**Hex2Cer 16:1;O2/16:0**

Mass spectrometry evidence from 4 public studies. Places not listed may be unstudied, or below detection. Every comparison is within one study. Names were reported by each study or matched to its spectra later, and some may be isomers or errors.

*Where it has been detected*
blood plasma (Homo sapiens) [1 study]
blood (Homo sapiens) [1 study]
HT-1080 cells (Homo sapiens) [1 study]
blood plasma (Mus musculus) [1 study]